## Drosophila melanogaster Dmel\CG30197 – GEO08105p1

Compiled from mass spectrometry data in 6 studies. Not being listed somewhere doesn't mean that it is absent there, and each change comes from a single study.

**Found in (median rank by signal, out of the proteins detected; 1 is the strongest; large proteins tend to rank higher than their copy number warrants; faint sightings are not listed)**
- head — no. 1400 of 5300 (3 studies, 880 to 2200)
- larva — no. 2000 of 5000 (1 study)
- prepupa — no. 2700 of 6900 (1 study)

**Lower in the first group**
- P. entomophila infection (6 h) vs uninfected — dissected guts of adult male Drosophila melanogaster — 1.8x (n=5)
- salm knockdown vs wild type — indirect flight muscles of adult Drosophila melanogaster — 2.1x (n=2)
- Lsp2 knockdown vs control — Drosophila melanogaster prepupae — 1.7x (n=6)

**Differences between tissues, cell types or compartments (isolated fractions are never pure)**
- jump muscle vs flight muscle — Drosophila melanogaster — 2.2x lower (n=2)